# Danio rerio ran – GTP-binding nuclear protein Ran [P79735]

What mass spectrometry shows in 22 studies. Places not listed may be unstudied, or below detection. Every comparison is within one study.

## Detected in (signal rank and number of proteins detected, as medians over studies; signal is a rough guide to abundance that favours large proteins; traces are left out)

retina | rank 33 of 1300 (1 study)
PAC2 cells | rank 81 of 6400 (1 study)
endothelial cells | rank 55 of 2000 (1 study)
liver | rank 210 of 5200 (1 study)
embryo | rank 170 of 2700 (4 studies, 100 to 290)
testis | rank 110 of 1100 (1 study)
larval trunk | rank 280 of 5700 (1 study)
brain | rank 150 of 800 (1 study)
sperm | rank 370 of 4700 (1 study)
eye | rank 250 of 1700 (2 studies, 170 to 340)
larva | rank 230 of 1300 (3 studies, 200 to 310)
atrium | rank 490 of 5300 (1 study)
ventricle | rank 530 of 5000 (1 study)
heart | rank 340 of 1200 (1 study)
heart ventricle | rank 280 of 440 (1 study)
telencephalon | rank 410 of 700 (1 study)
tectum and habenula | rank 490 of 720 (1 study)

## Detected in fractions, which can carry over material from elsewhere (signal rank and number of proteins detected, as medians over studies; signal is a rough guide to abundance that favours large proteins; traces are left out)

lens, nucleus | rank 140 of 1500 (1 study)
lens, cortex | rank 150 of 1600 (1 study)

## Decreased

day 28 (late stationary phase) vs day 4 (early exponential phase) [zebrafish PAC2 embryonic cell line cultured cells]: 1.7x (n=3)